Tyrosine--tRNA ligase, cytoplasmic (YARS1), Homo sapiens (entries 1 to 295 of 1180)

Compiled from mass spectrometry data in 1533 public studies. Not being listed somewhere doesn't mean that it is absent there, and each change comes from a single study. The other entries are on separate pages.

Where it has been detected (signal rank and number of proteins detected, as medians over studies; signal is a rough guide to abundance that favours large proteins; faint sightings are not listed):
K029A cells; rank 34 of 6600 (1 study)
SaOS-2 cells; rank 60 of 7000 (1 study)
COR-L24 cells; rank 86 of 8500 (1 study)
osteosarcoma cells; rank 83 of 7100 (1 study)
HFFF2 cells (Homo sapiens with Human betaherpesvirus 5); rank 87 of 6800 (1 study)
fibroblasts (Homo sapiens with human cytomegalovirus); rank 89 of 6600 (1 study)
giant cell tumor of bone cells; rank 99 of 7000 (1 study)
SNU-C5 cells; rank 110 of 8000 (1 study)
SNU-C5 cells (Homo sapiens with Escherichia coli); rank 120 of 9100 (1 study)
KMS-34 cells; rank 84 of 4700 (1 study)
KM12L4a cells; rank 93 of 5600 (1 study)
PSN1 cells; rank 120 of 8900 (1 study)
Ewing sarcoma cells; rank 110 of 7300 (1 study)
1BR3-hTERT cells; rank 110 of 7400 (1 study)
RC-K8 cells; rank 120 of 7800 (1 study)
HEL92.1.7 cells; rank 110 of 5800 (1 study)
HMy2.C1R cells; rank 120 of 7700 (1 study)
HFFF2 cells; rank 120 of 6700 (1 study)
MEL202 R625G-DEG cells; rank 140 of 7900 (1 study)
iPSC-derived neuronal cells; rank 140 of 7600 (1 study)
LS180 cells; rank 170 of 11000 (1 study)
NCH82 cells; rank 82 of 2600 (1 study)
MCF7 and T47D cells; rank 140 of 7400 (1 study)
iPSC-derived astrocytes (Homo sapiens with JC polyomavirus); rank 150 of 7600 (1 study)
cancer cell lines; rank 150 of 6900 (2 studies, 120 to 170)
HFFF-TERT fibroblasts; rank 150 of 6900 (2 studies, 130 to 170)
mesangial cells; rank 150 of 6800 (1 study)
MDA-MB-468 cells; rank 140 of 5600 (5 studies, 82 to 180)
GAMG cells; rank 150 of 7000 (2 studies, 90 to 220)
stem cell-derived cerebral organoids; rank 140 of 5600 (1 study)
HEK293T cells (Homo sapiens with Severe acute respiratory syndrome coronavirus 2); rank 140 of 5200 (1 study)
NCI-H929 cells; rank 170 of 8500 (1 study)
KCNR cells; rank 180 of 8700 (1 study)
THP-1 macrophages (Homo sapiens with Vaccinia virus); rank 160 of 7200 (1 study)
kidney tubular epithelial cells; rank 180 of 9200 (1 study)
HFFF-TERT fibroblasts (Homo sapiens with Vaccinia virus); rank 160 of 6900 (2 studies, 150 to 170)
SNU-423 cells; rank 160 of 6600 (1 study)
MDA-MB-231-LM2 cells; rank 150 of 5600 (1 study)
RD cells (Homo sapiens with Enterovirus A71); rank 100 of 2600 (1 study)
PL-21 cells; rank 160 of 5700 (1 study)
UT-7 cells; rank 160 of 5900 (1 study)
Hs 578T cells; rank 160 of 5600 (2 studies, 140 to 180)
A549 cells (Homo sapiens with Simian adenovirus Y25 with Severe acute respiratory syndrome coronavirus 2); rank 180 of 6400 (1 study)
RS4;11 cells; rank 170 of 5800 (1 study)
cultured cancer cells; rank 210 of 8300 (1 study)
MM6 cells; rank 170 of 5900 (1 study)
OCI-Ly1 cells; rank 210 of 7900 (1 study)
1321N1 cells; rank 250 of 11000 (1 study)
U1 cells (Homo sapiens with Human immunodeficiency virus 1); rank 190 of 6400 (1 study)
AC16 cells (Homo sapiens with Severe acute respiratory syndrome coronavirus 2); rank 160 of 4400 (1 study)
LNCaP-abl cells; rank 100 of 1900 (1 study)
cervical squamous cell carcinoma cells; rank 200 of 6300 (1 study)
HUVEC-CS cells; rank 190 of 5900 (1 study)
HFFF-TERT fibroblasts (Homo sapiens with Human betaherpesvirus 5); rank 210 of 7000 (2 studies, 110 to 300)
Huh7 cells (Homo sapiens with SARS coronavirus); rank 200 of 6500 (1 study)
HLE-B3 cells; rank 180 of 4600 (1 study)
Hep3B2.1-7 cells; rank 210 of 6600 (1 study)
MOLT-4 cells; rank 190 of 5600 (2 studies, 180 to 210)
LM2 cells; rank 230 of 7400 (1 study)
BT-549 cells; rank 200 of 5900 (4 studies, 100 to 440)
Kasumi-1 cells; rank 180 of 4500 (3 studies, 180 to 270)
ABC-1 cells; rank 160 of 3300 (1 study)
K562 cells; rank 210 of 5800 (23 studies, middle half 140 to 330)
MKL-1 cells (Homo sapiens with Merkel cell polyomavirus); rank 170 of 3900 (1 study)
pleura; rank 200 of 5500 (1 study)
U-937 cells; rank 190 of 4900 (7 studies, 17 to 230)
urothelial cells; rank 240 of 7500 (1 study)
TEX cells; rank 230 of 6800 (1 study)
JJN-3 cells; rank 260 of 8400 (1 study)
JeKo-1 cells; rank 210 of 5500 (1 study)
GSC456 glioblastoma stem cells; rank 240 of 7000 (1 study)
placenta barrier model; rank 240 of 7000 (1 study)
lymphoma cell lines; rank 280 of 9100 (1 study)
ME-1 cells; rank 220 of 5800 (1 study)
KG-1a cells; rank 220 of 6000 (1 study)
HEK293T cells; rank 200 of 4900 (49 studies, middle half 140 to 410)
urothelial cells (Homo sapiens with BK polyomavirus); rank 250 of 7500 (1 study)
Mono-Mac-6 cells; rank 230 of 6000 (1 study)
ACH-3P cells; rank 150 of 2600 (1 study)
SKM-1 cells; rank 230 of 6000 (1 study)
RMG-1 cells; rank 150 of 2500 (1 study)
naive pluripotent stem cells; rank 200 of 4300 (1 study)
low-grade serous ovarian carcinoma cell lines; rank 230 of 5500 (1 study)
MD55A3 cells; rank 270 of 7700 (1 study)
HL-60 cells; rank 210 of 4600 (6 studies, 110 to 660)
iPS cells; rank 180 of 3400 (5 studies, 170 to 470)
lymphoblastoid cells; rank 190 of 3600 (2 studies, 150 to 230)
mammary epithelial and breast cancer cell lines; rank 210 of 4300 (1 study)
cortical organoids; rank 220 of 4800 (5 studies, 190 to 520)
P12-ICHIKAWA cells; rank 180 of 3300 (1 study)
AMO-1 cells; rank 200 of 3900 (2 studies, 130 to 270)
PLB-985 cells; rank 250 of 5900 (1 study)
KM12 cells; rank 240 of 5500 (2 studies, 89 to 390)
OECM-1 cells; rank 260 of 6700 (1 study)
MAST109 cells; rank 300 of 8700 (1 study)
KBM-7 cells; rank 280 of 7500 (1 study)
mesenchymal stem cells; rank 260 of 6300 (3 studies, 210 to 330)
293T cells; rank 240 of 5400 (2 studies, 160 to 320)
HaCaT cells (Homo sapiens with Human alphaherpesvirus 1); rank 250 of 5800 (1 study)
OKF6/TERT1 cells; rank 210 of 4100 (1 study)
EOL-1 cells; rank 250 of 5900 (1 study)
CCRF-CEM cells; rank 200 of 3600 (1 study)
KG-1 cells; rank 260 of 6000 (1 study)
LNCaP AI cells; rank 270 of 6700 (1 study)
differentiated neural progenitor cells; rank 260 of 5900 (1 study)
THP-1 cells (Homo sapiens with Semliki Forest virus); rank 240 of 4900 (1 study)
Mast97 cells; rank 310 of 8700 (1 study)
SeAx cells; rank 200 of 3500 (1 study)
embryonic stem cells; rank 290 of 7100 (6 studies, 110 to 1200)
SIG-M5 cells; rank 260 of 5800 (1 study)
Huh7 cells (Homo sapiens with Severe acute respiratory syndrome coronavirus 2); rank 260 of 5900 (2 studies, 120 to 410)
MCF7-TR cells; rank 190 of 3100 (1 study)
CD34+ hematopoietic stem/progenitor cells; rank 290 of 7000 (1 study)
MOLT-16 cells; rank 200 of 3400 (1 study)
PEER cells; rank 200 of 3400 (1 study)
RKO cells; rank 260 of 5200 (9 studies, middle half 140 to 280)
THP-1 cells (Homo sapiens with Mycobacterium marinum); rank 200 of 3100 (1 study)
A673 cells; rank 270 of 5900 (2 studies, 140 to 410)
U2OS cells; rank 250 of 5000 (19 studies, middle half 200 to 510)
fibroblasts (Homo sapiens with Murine respirovirus); rank 300 of 7300 (1 study)
RPMI-8226 cells; rank 250 of 4900 (3 studies, 84 to 460)
Ramos cells; rank 240 of 4500 (5 studies, 140 to 340)
trophectoderm-like cells; rank 330 of 8600 (1 study)
293T cells (Homo sapiens with Severe acute respiratory syndrome coronavirus 2); rank 310 of 7600 (1 study)
ERα-CALUX cells; rank 250 of 4700 (1 study)
luminal progenitor cells; rank 280 of 5800 (1 study)
induced pluripotent stem cells; rank 300 of 7000 (20 studies, middle half 250 to 420)
CD4+CCR6+ T cells; rank 260 of 5000 (1 study)
UPMM3 cells; rank 210 of 3200 (1 study)
DKFZ-BT40 cells; rank 280 of 5600 (1 study)
A2780 cells; rank 290 of 6100 (4 studies, 230 to 420)
SD-1 cells; rank 280 of 5700 (1 study)
A549-hACE2 cells (Homo sapiens with Severe acute respiratory syndrome coronavirus 2); rank 310 of 6700 (1 study)
NCI-H1568 cells; rank 320 of 7200 (1 study)
UPMM2 cells; rank 210 of 3000 (1 study)
KARPAS-45 cells; rank 220 of 3400 (1 study)
MRC-5 cells (Homo sapiens with Simian adenovirus Y25 with Severe acute respiratory syndrome coronavirus 2); rank 300 of 5900 (1 study)
OCI-AML3 cells; rank 250 of 4300 (3 studies, 200 to 350)
LPS141 cells; rank 310 of 6600 (1 study)
ALL-SIL cells; rank 220 of 3300 (1 study)
pericytes (Homo sapiens with Severe acute respiratory syndrome coronavirus 2); rank 320 of 6500 (1 study)
A549-ACE2 cells (Homo sapiens with Severe acute respiratory syndrome coronavirus 2); rank 300 of 5700 (3 studies, 180 to 1000)
midbrain organoids; rank 260 of 4400 (2 studies, 230 to 300)
ovarian clear cell carcinoma cells; rank 310 of 6100 (1 study)
pericytes (Homo sapiens with Human immunodeficiency virus 1 with Severe acute respiratory syndrome coronavirus 2); rank 320 of 6500 (1 study)
H1299 cells; rank 340 of 7300 (3 studies, 280 to 600)
TIG-3 cells; rank 330 of 6700 (1 study)
B-ALL cells; rank 170 of 1800 (1 study)
A549-hACE2 cells; rank 330 of 6700 (1 study)
SET-2 cells; rank 310 of 5900 (1 study)
LOUCY cells; rank 240 of 3600 (1 study)
iPSC-derived myoblasts; rank 310 of 5700 (1 study)
stem cell-derived cardiomyocyte aggregates; rank 260 of 4000 (1 study)
Huh7 cells (Homo sapiens with MERS coronavirus); rank 340 of 6900 (1 study)
Ewing sarcoma xenograft tumors (Homo sapiens with Mus musculus); rank 310 of 5600 (1 study)
dermal microvascular endothelial cells; rank 340 of 6700 (2 studies, 150 to 520)
NB4 cells; rank 290 of 4900 (2 studies, 270 to 310)
A431/CCKBR cells; rank 250 of 3500 (1 study)
HCCLM3 cells; rank 320 of 5800 (1 study)
DAOY cells; rank 320 of 5900 (2 studies, 200 to 440)
SK-N-SH cells (Homo sapiens with Severe acute respiratory syndrome coronavirus 2); rank 290 of 4600 (1 study)
C1R cells; rank 200 of 2200 (1 study)
OCI-AML2 cells; rank 310 of 5200 (2 studies, 230 to 380)
HEL cells; rank 320 of 5500 (1 study)
embryoid bodies; rank 360 of 7200 (1 study)
H1792 cells; rank 230 of 2900 (1 study)
A549-ACE2 cells; rank 320 of 5700 (3 studies, 180 to 910)
OCI-AML5 cells; rank 330 of 5900 (1 study)
A375 cells; rank 320 of 5500 (15 studies, middle half 240 to 410)
H441 cells; rank 380 of 7600 (3 studies, 280 to 640)
osteoblasts; rank 370 of 7100 (1 study)
HAP1 cells; rank 370 of 7000 (12 studies, middle half 300 to 470)
tumor pericytes; rank 330 of 5600 (1 study)
THP-1 macrophages; rank 280 of 4000 (10 studies, middle half 220 to 610)
MM.1S cells; rank 330 of 5600 (8 studies, middle half 220 to 460)
coronary artery smooth muscle cells; rank 270 of 3600 (2 studies, 260 to 270)
NCI-H1650 cells; rank 260 of 3300 (1 study)
DLD-1 cells; rank 280 of 3800 (9 studies, middle half 160 to 340)
WM239A cells; rank 380 of 7200 (1 study)
bladder cancer cell lines; rank 320 of 4900 (1 study)
BT-474 cells; rank 350 of 5800 (4 studies, 280 to 950)
low-density neutrophils; rank 260 of 3200 (1 study)
Jurkat cells; rank 330 of 5000 (20 studies, middle half 220 to 520)
H4 neuroglioma cells; rank 270 of 3500 (1 study)
neuroblastoma cells; rank 240 of 2700 (2 studies, 180 to 300)
Tig120 fibroblasts; rank 270 of 3500 (1 study)
LNCaP cells; rank 330 of 5000 (8 studies, middle half 250 to 490)
colon cancer cells; rank 370 of 6100 (1 study)
NUGC cells; rank 220 of 2200 (1 study)
UM-UC-3 cells; rank 300 of 4100 (2 studies, 200 to 400)
SUM159PT cells; rank 350 of 5600 (6 studies, 140 to 740)
nasal mucosa; rank 300 of 4000 (1 study)
N/TERT keratinocytes; rank 320 of 4700 (1 study)
LS1034 cells; rank 420 of 7900 (1 study)
iPSC-derived cardiac cells; rank 390 of 6800 (1 study)
HEK293 Flp-In cells; rank 440 of 8400 (1 study)
HPB-ALL cells; rank 270 of 3200 (1 study)
Expi293F cells; rank 280 of 3400 (1 study)
SK-N-BE(2) cells; rank 390 of 6600 (2 studies, 360 to 420)
WI-38 cells; rank 240 of 2500 (1 study)
renal proximal tubular epithelial cells (Homo sapiens with BK polyomavirus); rank 420 of 7500 (1 study)
A431 cells; rank 380 of 6200 (4 studies, 260 to 650)
SW480 cells; rank 400 of 6500 (9 studies, middle half 300 to 560)
choroid plexus organoids; rank 390 of 6300 (1 study)
mobilized peripheral blood CD34+ cells; rank 450 of 8300 (1 study)
renal proximal tubular epithelial cells; rank 440 of 7500 (1 study)
LN-18 cells; rank 240 of 2300 (1 study)
HFFF-TERT fibroblasts (Homo sapiens with human cytomegalovirus); rank 380 of 5800 (1 study)
T-ALL cells; rank 350 of 4800 (2 studies, 150 to 550)
NT2 cells; rank 400 of 6100 (2 studies, 300 to 490)
OCI cells; rank 270 of 2900 (1 study)
Flp-In T-REx 293 cells; rank 460 of 8300 (1 study)
SW480 and SW620 cells; rank 310 of 3700 (1 study)
HEK293 cells; rank 370 of 5300 (54 studies, middle half 230 to 560)
pericytes; rank 420 of 6500 (1 study)
Flp-In 293 cells; rank 450 of 7700 (1 study)
HCA2 fibroblasts; rank 230 of 2000 (1 study)
HPAC cells; rank 260 of 2400 (3 studies, 250 to 400)
MIA PaCa-2 cells; rank 370 of 5100 (13 studies, middle half 310 to 520)
pluripotent stem cells; rank 390 of 5600 (1 study)
gastric cancer cell lines; rank 450 of 7500 (1 study)
ML-2 cells; rank 400 of 5800 (1 study)
LP-1 cells; rank 470 of 8100 (1 study)
SNU-387 cells; rank 420 of 6300 (2 studies, 130 to 700)
BxPC-3 cells; rank 300 of 3300 (3 studies, 300 to 560)
KM12C cells; rank 430 of 6800 (1 study)
SW620 cells; rank 370 of 5000 (6 studies, 140 to 620)
BJ-5ta cells; rank 420 of 6400 (1 study)
MV4-11 cells; rank 420 of 6300 (6 studies, 210 to 1100)
premotor cortex; rank 320 of 3700 (1 study)
SK-HEP-1 cells; rank 320 of 3600 (1 study)
prostate cancer organoids; rank 440 of 7100 (1 study)
Huh7 cells; rank 440 of 6900 (13 studies, middle half 370 to 830)
HCT116 cells; rank 380 of 5100 (34 studies, middle half 240 to 550)
glioma stem cells; rank 450 of 7000 (3 studies, 380 to 620)
lentoid bodies; rank 500 of 8700 (1 study)
iPSC-derived neurons; rank 440 of 6800 (6 studies, 340 to 1100)
Calu-3 cells (Homo sapiens with Severe acute respiratory syndrome coronavirus 2); rank 460 of 7400 (4 studies, 130 to 690)
H9 embryonic stem cells; rank 360 of 4600 (1 study)
THP-1 cells; rank 360 of 4400 (19 studies, middle half 250 to 500)
A-498 cells; rank 390 of 5300 (2 studies, 250 to 540)
Hs68 cells; rank 180 of 1200 (1 study)
KM12SM cells; rank 450 of 6700 (1 study)
OE19 cells; rank 310 of 3200 (1 study)
pancreatic stroma; rank 240 of 2000 (1 study)
LM3 cells; rank 400 of 5300 (1 study)
OPM-2 cells; rank 500 of 8100 (1 study)
BLM cells; rank 490 of 7700 (1 study)
SKOV3-IP1 cells; rank 440 of 6300 (1 study)
bone marrow stromal cells; rank 300 of 2800 (2 studies, 200 to 390)
A549 cells (Homo sapiens with Human adenovirus C serotype 5); rank 420 of 5600 (1 study)
H4 cells; rank 400 of 5100 (1 study)
HK-2 cells (Homo sapiens with Severe acute respiratory syndrome coronavirus 2); rank 370 of 4300 (1 study)
U251 cells; rank 420 of 5400 (3 studies, 400 to 1100)
Caki-1 cells; rank 300 of 2800 (2 studies, 240 to 360)
HPNE cells; rank 400 of 4900 (1 study)
induced neurons; rank 440 of 5900 (5 studies, 270 to 840)
BT40 cells; rank 390 of 4600 (1 study)
SK-N-BE(2) cells (Homo sapiens with Human alphaherpesvirus 3); rank 430 of 5600 (1 study)
Caco-2 cells (Homo sapiens with Severe acute respiratory syndrome coronavirus 2); rank 410 of 5100 (4 studies, 240 to 510)
iPSC-derived neural cells; rank 520 of 8300 (1 study)
enteroids; rank 460 of 6300 (1 study)
NCI-H660 cells; rank 570 of 9500 (1 study)
QBI-293 cells; rank 490 of 7000 (1 study)
leukemic stem/progenitor cells; rank 520 of 7800 (1 study)
SiHa cells (Homo sapiens with Human papillomavirus type 16); rank 370 of 3900 (1 study)
MKN cells; rank 280 of 2200 (1 study)
T cells; rank 360 of 3700 (7 studies, 140 to 710)
iPSC-derived cortical neurons; rank 440 of 5500 (2 studies, 140 to 740)
UPMD2 cells; rank 330 of 3200 (1 study)
SCC13 cells; rank 390 of 4400 (1 study)
LN-229 cells; rank 260 of 2000 (2 studies, 240 to 290)
WaGa cells (Homo sapiens with Merkel cell polyomavirus); rank 380 of 4200 (1 study)
A549 cells; rank 470 of 6200 (33 studies, middle half 300 to 600)
T-REx-293 cells; rank 500 of 7100 (2 studies, 370 to 640)
GP2d cells; rank 470 of 6200 (1 study)
MRC-5 cells; rank 360 of 3500 (3 studies, 310 to 450)
SK-MEL-147 cells; rank 540 of 8000 (1 study)
activated CD4+ T cells; rank 360 of 3400 (1 study)
trophoblast stem cells; rank 440 of 5200 (2 studies, 290 to 590)
Panc 10.05 cells; rank 450 of 5500 (1 study)
Huh7 xenograft tumor (Homo sapiens with Mus musculus); rank 400 of 4400 (1 study)
SUP-T1 cells; rank 320 of 2700 (2 studies, 220 to 420)
meibomian gland carcinoma cells; rank 380 of 3800 (1 study)
exocrine pancreas; rank 470 of 5800 (2 studies, 280 to 660)
SW1990 cells; rank 520 of 7000 (1 study)
fibroblasts; rank 470 of 5700 (6 studies, 140 to 1200)
valve interstitial cells; rank 540 of 7600 (1 study)
peripheral blood mononuclear cells; rank 480 of 5900 (5 studies, 260 to 770)
PeTa cells; rank 380 of 3700 (1 study)
bone marrow stromal stem cells; rank 380 of 3700 (1 study)
blood platelets; rank 280 of 1900 (3 studies, 280 to 590)
dermal fibroblasts; rank 460 of 5300 (10 studies, middle half 390 to 580)
platelets; rank 350 of 3100 (7 studies, 170 to 470)
KGN cells; rank 410 of 4100 (3 studies, 320 to 410)